Title: Calpain-1 catalytic subunit (CAPN1), Macaca mulatta

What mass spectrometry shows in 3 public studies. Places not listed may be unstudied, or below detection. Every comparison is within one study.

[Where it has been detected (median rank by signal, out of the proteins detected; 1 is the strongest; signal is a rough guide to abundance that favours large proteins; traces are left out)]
fallopian tube — rank 320 of 6400 (1 study)
cecum — rank 330 of 6500 (1 study)
lung — rank 350 of 6200 (1 study)
aortic arch — rank 340 of 4800 (1 study)
femoral vein — rank 300 of 3300 (1 study)
duodenum — rank 440 of 5900 (1 study)
stomach — rank 470 of 6600 (1 study)
facial skin — rank 380 of 3400 (1 study)
ovary — rank 570 of 4400 (1 study)
seminal plasma — rank 430 of 1600 (1 study)
heart — rank 670 of 3300 (1 study)
dorsolateral prefrontal cortex — rank 600 of 1100 (1 study)
primary visual cortex — rank 770 of 1200 (1 study)
entorhinal cortex — rank 800 of 1300 (1 study)

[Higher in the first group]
elderly (23-27 years) vs juvenile (3 years) [ovary of female rhesus macaques]: 1.5x (n=4)